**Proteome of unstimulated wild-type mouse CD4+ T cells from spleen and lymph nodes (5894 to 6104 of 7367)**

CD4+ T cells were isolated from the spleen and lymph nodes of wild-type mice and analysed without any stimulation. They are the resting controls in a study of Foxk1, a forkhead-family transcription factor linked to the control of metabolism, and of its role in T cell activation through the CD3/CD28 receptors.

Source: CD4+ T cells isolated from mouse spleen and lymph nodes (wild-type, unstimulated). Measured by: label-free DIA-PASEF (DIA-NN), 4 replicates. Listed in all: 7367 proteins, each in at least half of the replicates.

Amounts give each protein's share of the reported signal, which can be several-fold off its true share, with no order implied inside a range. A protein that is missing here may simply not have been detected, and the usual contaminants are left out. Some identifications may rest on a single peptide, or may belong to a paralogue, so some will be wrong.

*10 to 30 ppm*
Acyl-CoA dehydrogenase family member 11 (Acad11) [Q80XL6]
Angiogenic factor with G patch and FHA domains 1 (Aggf1) [Q7TN31]
Proline-rich AKT1 substrate 1 (Akt1s1) [Q9D1F4]
Dol-P-Man:Man(7)GlcNAc(2)-PP-Dol alpha-1,6-mannosyltransferase (Alg12) [Q8VDB2]
Ankyrin repeat domain-containing protein 39 (Ankrd39) [Q9D2X0]
tRNA endonuclease ANKZF1 (Ankzf1) [Q80UU1]
AT-rich interactive domain-containing protein 5B (Arid5b) [Q8BM75]
Aryl hydrocarbon receptor nuclear translocator (Arnt) [P53762]
Histone chaperone ASF1B (Asf1b) [Q9DAP7]
Probable phospholipid-transporting ATPase IIB (Atp9b) [P98195]
N-acetyllactosaminide beta-1,3-N-acetylglucosaminyltransferase 2 (B3GNT2) [Q9Z222]
BAG family molecular chaperone regulator 2 (Bag2) [Q91YN9]
Bcl-2-binding component 3 (Bbc3) [Q99ML1]
B-cell lymphoma 3 protein homolog (Bcl3) [Q9Z2F6]
Biogenesis of lysosome-related organelles complex 1 subunit 3 (Bloc1s3) [Q5U5M8]
Bridge-like lipid transfer protein family member 3B (Bltp3b) [A2RSJ4]
BMP-2-inducible protein kinase (Bmp2k) [Q91Z96]
BLOC-1-related complex subunit 6 (Borcs6) [Q9D6W8]
Transcription factor IIIB 90 kDa subunit (Brf1) [Q8CFK2]
Bromodomain and WD repeat-containing protein 1 (Brwd1) [Q921C3]
Complement C1q subcomponent subunit B (C1qb) [P14106]
CDK2-associated and cullin domain-containing protein 1 (Cacul1) [Q8R0X2]
Calcium/calmodulin-dependent protein kinase kinase 2 (Camkk2) [Q8C078]
Caspase-1 (Casp1) [P29452]
Chromobox protein homolog 6 (Cbx6) [Q9DBY5]
Chromobox protein homolog 7 (Cbx7) [Q8VDS3]
CD177 antigen (Cd177) [Q8R2S8]
CD9 antigen (Cd9) [P40240]
Threonylcarbamoyladenosine tRNA methylthiotransferase (Cdkal1) [Q91WE6]
CCAAT/enhancer-binding protein beta (Cebpb) [P28033]
Centrosomal protein of 170 kDa (Cep170) [Q6A065]
Centrosomal protein 20 (Cep20) [Q9CZS3]
Cyclic GMP-AMP synthase (Cgas) [Q8C6L5]
Chromosome transmission fidelity protein 18 homolog (Chtf18) [Q8BIW9]
Protein Churchill (Churc1) [Q6DG52]
C-type lectin domain family 1 member B (Clec1b) [Q9JL99]
Ceroid-lipofuscinosis, neuronal 6 (Cln6) [Q3U466]
Chymase (Cma1) [P21844]
Nuclear envelope phosphatase-regulatory subunit 1 (Cnep1r1) [Q3UJ81]
CCR4-NOT transcription complex subunit 4 (Cnot4) [Q8BT14]
Cytochrome c oxidase assembly factor 6 homolog (Coa6) [Q8BGD8]
Coilin (Coil) [Q5SU73]
Collagen alpha-1(XV) chain (Col15a1) [O35206]
Collagen alpha-1(V) chain (Col5a1) [O88207]
Collagen alpha-1(VII) chain (Col7a1) [Q63870]
Coenzyme Q10A (Coq10a) [A0A1W2P7G5]
CREB3 regulatory factor (Crebrf) [Q8CDG5]
Protein CREG1 (Creg1) [O88668]
Cartilage-associated protein (Crtap) [Q9CYD3]
Cryptochrome-1 (Cry1) [P97784]
Cytochrome P450 4B1 (Cyp4b1) [Q64462]
Uncharacterized protein C6orf47 homolog (D17h6s53e) [Q9Z1R4]
L-xylulose reductase (Dcxr) [Q91X52]
Phospholipase DDHD1 (Ddhd1) [Q80YA3]
Probable ATP-dependent RNA helicase DDX59 (Ddx59) [Q9DBN9]
Deformed epidermal autoregulatory factor 1 homolog (Deaf1) [Q9Z1T5]
DmX-like protein 1 (Dmxl1) [Q6PNC0]
Protein DOP1B (Dop1b) [Q3UHQ6]
Histone-lysine N-methyltransferase, H3 lysine-79 specific (Dot1l) [Q6XZL8]
EGF-containing fibulin-like extracellular matrix protein 1 (Efemp1) [Q8BPB5]
Gamma-enolase (Eno2) [P17183]
Protein EURL homolog (Eurl) [Q9D7G4]
Exostosin-like 2 (Extl2) [Q9ES89]
Protein FAM169B (Fam169b) [Q8CHT6]
F-box and leucine-rich repeat protein 18 (Fbxl18) [E9PYR1]
F-box only protein 11 (Fbxo11) [Q7TPD1]
F-box only protein 3 (Fbxo3) [Q9DC63]
Tyrosine-protein kinase Fgr (Fgr) [P14234]
Choline/ethanolamine transporter FLVCR1 (Flvcr1) [B2RXV4]
Fibronectin type-III domain-containing protein 3A (Fndc3a) [Q8BX90]
FYVE and coiled-coil domain-containing protein 1 (Fyco1) [Q8VDC1]
Gem-associated protein 8 (Gemin8) [Q8BHE1]
Zinc finger protein Gfi-1 (Gfi1) [P70338]
ADP-ribosylation factor-binding protein GGA2 (Gga2) [Q6P5E6]
Glutathione hydrolase 5 proenzyme (Ggt5) [Q9Z2A9]
Glutaredoxin-2, mitochondrial (Glrx2) [Q923X4]
Predicted gene 14391 (Gm14391) [A2ART0]
Predicted gene, 50478 (Gm50478) [A0A494BB10]
Golgi integral membrane protein 4 (Golim4) [Q8BXA1]
GPN-loop GTPase 3 (Gpn3) [Q9D3W4]
Gasdermin-A (Gsdma) [Q9EST1]
GSK3B-interacting protein (Gskip) [Q8BGR8]
Polyamine deacetylase HDAC10 (Hdac10) [Q6P3E7]
Heme-binding protein 1 (Hebp1) [Q9R257]
HECT and RLD domain-containing E3 ubiquitin protein ligase family member 1 (Herc1) [E9PZP8]
Homeobox-containing protein 1 (Hmbox1) [Q8BJA3]
Abasic site processing protein HMCES (Hmces) [Q8R1M0]
Protein Hook homolog 1 (Hook1) [Q8BIL5]
Intraflagellar transport protein 25 homolog (Ift25) [Q9D6H2]
Immunoglobulin heavy variable 6-3 (Ighv6-3) [A0A075B5T2]
Immunoglobulin kappa chain variable 4-91 (Igkv4-58) [A0A075B5M2]
Immunoglobulin kappa chain variable 6-25 (Igkv6-17) [A0A140T8N7]
Immunoglobulin kappa chain variable 8-27 (Igkv8-27) [A0A075B5N4]
Interleukin-6 receptor subunit beta (Il6st) [Q00560]
Inositol hexakisphosphate kinase 1 (Ip6k1) [Q6PD10]
Interferon regulatory factor 7 (Irf7) [P70434]
Integrin alpha-5 (Itga5) [P11688]
Lysine-specific demethylase 5B (Kdm5b) [Q80Y84]
Lysine-specific demethylase 6B (Kdm6b) [Q5NCY0]
Kynurenine--oxoglutarate transaminase 3 (Kyat3) [Q71RI9]
Phospholysine phosphohistidine inorganic pyrophosphate phosphatase (Lhpp) [Q9D7I5]
Lethal(2) giant larvae protein homolog 1 (Llgl1) [Q80Y17]
Serine/threonine-protein kinase LMTK2 (Lmtk2) [Q3TYD6]
Leucine-rich repeat-containing protein 42 (Lrrc42) [Q8R2U7]
Lymphotoxin-beta (Ltb) [P41155]
Endoplasmic reticulum mannosyl-oligosaccharide 1,2-alpha-mannosidase (Man1b1) [A2AJ15]
Methylmalonyl-CoA epimerase, mitochondrial (Mcee) [Q9D1I5]
Myocyte-specific enhancer factor 2A (Mef2a) [Q60929]
Histidine protein methyltransferase 1 homolog (Mettl18) [Q9CZ09]
tRNA N(3)-cytidine methyltransferase METTL2 (Mettl2) [Q8BMK1]
tRNA N(3)-cytidine methyltransferase METTL6 (Mettl6) [Q8BVH9]
Alpha-1,6-mannosyl-glycoprotein 2-beta-N-acetylglucosaminyltransferase (Mgat2) [Q921V5]
E3 ubiquitin-protein ligase MIB1 (Mib1) [Q80SY4]
Ubiquitin carboxyl-terminal hydrolase MINDY-3 (Mindy3) [Q9CV28]
Molybdenum cofactor biosynthesis protein 1 (Mocs1) [Q5RKZ7]
Vacuolar fusion protein MON1 homolog B (Mon1b) [Q8BMQ8]
Motile sperm domain-containing protein 2 (Mospd2) [Q9CWP6]
MAGUK p55 subfamily member 7 (Mpp7) [Q8BVD5]
B-lymphocyte antigen CD20 (Ms4a1) [P19437]
Methylsterol monooxygenase 1 (Msmo1) [Q9CRA4]
Mitochondrial transcription rescue factor 1 (Mtres1) [Q9CQF4]
Peptide chain release factor 1-like, mitochondrial (Mtrf1l) [Q8BJU9]
Myc proto-oncogene protein (Myc) [P01108]
Myosin VC (Myo5c) [E9Q1F5]
NCK-interacting protein with SH3 domain (Nckipsd) [Q9ESJ4]
Neurofilament heavy polypeptide (Nefh) [P19246]
Nuclear factor of activated T-cells 5 (Nfat5) [Q9WV30]
NKAP domain-containing 1 (Nkapd1) [D3YWF5]
Serine/threonine-protein kinase NLK (Nlk) [O54949]
Neurogenic locus notch homolog protein 1 (Notch1) [Q01705]
8-oxo-dGDP phosphatase NUDT18 (Nudt18) [Q3U2V3]
Calcium release-activated calcium channel protein 1 (Orai1) [Q8BWG9]
Serine/threonine-protein kinase PAK 4 (Pak4) [Q8BTW9]
Polycomb group RING finger protein 6 (Pcgf6) [Q99NA9]
PHD finger protein 11B (Phf11b) [B4XVQ1]
E3 SUMO-protein ligase PIAS4 (Pias4) [Q9JM05]
Phosphomevalonate kinase (Pmvk) [Q9D1G2]
Protein O-glucosyltransferase 2 (Poglut2) [Q9JHP7]
DNA polymerase epsilon catalytic subunit A (Pole) [Q9WVF7]
DNA-directed RNA polymerase II subunit RPB4 (Polr2d) [Q9D7M8]
DNA-directed RNA polymerase III subunit RPC4 (Polr3d) [Q91WD1]
Protection of telomeres protein 1 (Pot1) [Q91WC1]
Calcineurin subunit B type 1 (Ppp3r1) [Q63810]
Serine/threonine-protein phosphatase 6 regulatory subunit 2 (Ppp6r2) [Q8R3Q2]
PR domain zinc finger protein 15 (Prdm15) [E9Q8T2]
Glutaminyl-peptide cyclotransferase-like protein (Qpctl) [Q8BH73]
Ras-related protein Rab-3D (Rab3d) [P35276]
Rab9 effector protein with kelch motifs (Rabepk) [Q8VCH5]
Ral GTPase-activating protein subunit alpha-2 (Ralgapa2) [A3KGS3]
Ran guanine nucleotide release factor (Rangrf) [Q9JIB0]
RAS p21 protein activator 1 (Rasa1) [E9PYG6]
RCC1 and BTB domain-containing protein 2 (Rcbtb2) [Q99LJ7]
RAB11-binding protein RELCH (Relch) [Q148V7]
E3 ubiquitin-protein ligase RNF10 (Rnf10) [Q3UIW5]
RING finger protein 145 (Rnf145) [Q5SWK7]
Protein XRP2 (Rp2) [Q9EPK2]
Protein S100-A14 (S100a14) [Q9D2Q8]
45 kDa calcium-binding protein (Sdf4) [Q61112]
Selenocysteine insertion sequence-binding protein 2-like (Secisbp2l) [Q6A098]
Shootin-1 (Shtn1) [Q8K2Q9]
Solute carrier family 12 member 4 (Slc12a4) [Q9JIS8]
Mitochondrial adenyl nucleotide antiporter SLC25A23 (Slc25a23) [Q6GQS1]
Anion exchange protein 2 (Slc4a2) [P13808]
Sorbin and SH3 domain-containing protein 1 (Sorbs1) [Q62417]
Single stranded DNA-binding protein 4 (Ssbp4) [Q3U4B1]
TATA box-binding protein-associated factor RNA polymerase I subunit D (Taf1d) [Q9D4V4]
Protein TANC1 (Tanc1) [Q0VGY8]
Transport and Golgi organization protein 6 homolog (Tango6) [Q8C3S2]
tRNA (guanosine(18)-2'-O)-methyltransferase TARBP1 (Tarbp1) [E9Q368]
TatD DNase domain-containing 2 (Tatdn2) [B7ZNL9]
TBC1 domain family member 13 (Tbc1d13) [Q8R3D1]
TBC1 domain family member 2B (Tbc1d2b) [Q3U0J8]
TBC1 domain family member 31 (Tbc1d31) [Q6NXY1]
Thromboxane-A synthase (Tbxas1) [P36423]
Transcription factor 12 (Tcf12) [Q61286]
Telomere length regulation protein TEL2 homolog (Telo2) [Q9DC40]
Poly(A) RNA polymerase GLD2 (Tent2) [Q91YI6]
Transcription factor Dp-1 (Tfdp1) [Q08639]
tRNA (32-2'-O)-methyltransferase regulator THADA (Thada) [A8C756]
Thrombomodulin (Thbd) [P15306]
Mitochondrial import inner membrane translocase subunit Tim22 (Timm22) [Q9CQ85]
Tight junction-associated protein 1 (Tjap1) [Q9DCD5]
Transmembrane protein 222 (Tmem222) [Q8BVA2]
Thymosin beta (Tmsb15b2) [A2AF31]
Trinucleotide repeat-containing gene 6A protein (Tnrc6a) [Q3UHK8]
DNA topoisomerase 2-binding protein 1 (Topbp1) [Q6ZQF0]
EKC/KEOPS complex subunit Tprkb (Tprkb) [Q8QZZ7]
Trafficking protein particle complex subunit 14 (Trappc14) [Q3UTZ3]
E3 ubiquitin-protein ligase TRIM11 (Trim11) [Q99PQ2]
Testis-specific Y-encoded-like protein 1 (Tspyl1) [O88852]
Thioredoxin domain-containing protein 15 (Txndc15) [Q6P6J9]
Ubiquitin-conjugating enzyme E2 D2 (Ube2d2) [P62838]
Ufm1-specific protease 2 (Ufsp2) [Q99K23]
Ubiquitin carboxyl-terminal hydrolase 1 (Usp1) [Q8BJQ2]
Guanine nucleotide exchange factor VAV2 (Vav2) [Q60992]
Guanine nucleotide exchange factor VAV3 (Vav3) [Q9R0C8]
Vomeronasal 2, receptor 10 (Vmn2r10) [K7N621]
YEATS domain-containing protein 2 (Yeats2) [Q3TUF7]
Protein YIPF3 (Yipf3) [Q3UDR8]
Probable splicing factor YJU2B (Yju2b) [Q9D516]
Zinc finger and BTB domain-containing protein 45 (Zbtb45) [Q52KG4]
Zinc finger CCHC domain-containing protein 9 (Zcchc9) [Q8R1J3]
Zinc finger protein 646 (Zfp646) [Q6NV66]
Zinc finger protein with KRAB and SCAN domains 3 (Zkscan3) [Q91VW9]
Zinc finger, MYM domain-containing 1 (Zmym1) [Q3TJB1]
Zinc finger protein 219 (Znf219) [Q6IQX8]
Zinc finger protein 335 (Znf335) [A2A5K6]
Zinc finger protein 639 (Znf639) [Q99KZ6]
Zinc-regulated GTPase metalloprotein activator 1 (Zng1) [Q8VEH6]
Zinc finger HIT domain-containing protein 2 (Znhit2) [Q9QY66]
Protein ZNRD2 (Znrd2) [P56873]